## PBANKA_0621300 conserved Plasmodium protein, unknown function in Plasmodium berghei

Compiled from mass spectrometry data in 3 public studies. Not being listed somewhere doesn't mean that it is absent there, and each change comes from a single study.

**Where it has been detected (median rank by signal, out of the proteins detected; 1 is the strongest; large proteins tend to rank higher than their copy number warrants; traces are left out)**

  schizonts  #370 of 1800 (1 study)

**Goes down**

  gexp15 knockout vs parental wild type — saponin-treated schizonts purified from infected mice, Plasmodium berghei ANKA — 1.7-fold (n=4)

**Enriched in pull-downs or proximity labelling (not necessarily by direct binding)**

  mCherry-PP1c pull-down vs wild-type control pull-down — anti-RFP pull-downs from Plasmodium berghei ANKA gametocytes — 1200-fold (n=5)
  EB1-GFP pull-down vs GFP alone — activated male gametocytes of Plasmodium berghei ANKA, anti-GFP pull-downs — quantified only in EB1-GFP (n=2)
  mCherry-PP1c pull-down vs wild-type control pull-down — anti-RFP pull-downs from Plasmodium berghei ANKA schizonts — 450-fold (n=5)